Title: Pseudomonas putida capB – Cold shock protein CapB

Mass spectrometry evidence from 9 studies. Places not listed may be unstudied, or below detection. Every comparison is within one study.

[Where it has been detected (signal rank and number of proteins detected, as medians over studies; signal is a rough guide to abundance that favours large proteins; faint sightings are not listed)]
- cultured cells  no. 160 of 2100 (9 studies, middle half 91 to 260)

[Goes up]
- p-coumarate added to D-alanine and L-malate vs D-alanine and L-malate alone [engineered Pseudomonas putida KT2440 strain grown in M9 minimal medium]: 2.7× (n=3)
- CRISPRi of PP_0226, PP_2339, PP_3365 vs control strain [Pseudomonas putida KT2440 cultures]: 1.5× (n=3)
- CRISPRi PP_0751+PP_1317 vs control strain [Pseudomonas putida KT2440 CRISPRi strains engineered for isoprenol production]: 2.3× (n=3)

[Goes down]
- CRISPRi PP_0368+PP_0437 vs control strain [Pseudomonas putida KT2440 CRISPRi strains engineered for isoprenol production]: 3.3× (n=3)
- CRISPRi PP_0368+PP_0751+PP_0812+PP_0815 vs control strain [Pseudomonas putida KT2440 CRISPRi strains engineered for isoprenol production]: 8.2× (n=3)
- CRISPRi PP_0368+PP_0751+PP_0812 vs control strain [Pseudomonas putida KT2440 CRISPRi strains engineered for isoprenol production]: 8.2× (n=3)
- CRISPRi PP_0368+PP_0751+PP_0813 vs control strain [Pseudomonas putida KT2440 CRISPRi strains engineered for isoprenol production]: 14× (n=3); this study has 16 more such comparisons
- acetate vs glucose as sole carbon source [rhamnolipid-producing Pseudomonas putida JAG1 (KT2440 derivative) cells grown in M9 mineral medium]: 1.6× (n=5)